SQD1, UDP-sulfoquinovose synthase in Chlamydomonas reinhardtii

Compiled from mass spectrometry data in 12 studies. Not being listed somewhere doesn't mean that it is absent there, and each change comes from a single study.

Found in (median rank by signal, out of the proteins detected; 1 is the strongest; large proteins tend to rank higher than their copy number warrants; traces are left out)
- cultured cells  #490 of 1900 (10 studies, middle half 430 to 630)

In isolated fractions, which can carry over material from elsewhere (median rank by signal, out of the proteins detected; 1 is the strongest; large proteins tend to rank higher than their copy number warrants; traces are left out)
- cultured cells, membranes  #340 of 1800 (1 study)

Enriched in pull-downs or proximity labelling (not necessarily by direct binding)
- HA-tagged uL5 pull-down (chloramphenicol) vs untagged control pull-down, in anti-HA pull-downs from Chlamydomonas reinhardtii cells: 8.5x (n=3)
- HA-tagged uS3 pull-down (chloramphenicol) vs wild-type untagged control pull-down, in anti-HA pull-downs from Chlamydomonas reinhardtii cells: 15x (n=3)